Oryza sativa LOC_Os10g31900 (Splicing factor 3B subunit 4)

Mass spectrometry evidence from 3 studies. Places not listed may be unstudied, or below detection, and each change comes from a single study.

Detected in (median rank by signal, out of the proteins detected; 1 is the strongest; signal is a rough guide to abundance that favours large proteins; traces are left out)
- leaf (Oryza sativa with Magnaporthe oryzae) [rank 620 of 1600 (1 study)]
- leaf [rank 950 of 2200 (2 studies, 890 to 1000)]
- shoot [rank 2200 of 4300 (1 study)]
- shoot (Oryza sativa with Rhizoctonia solani) [rank 2300 of 4300 (1 study)]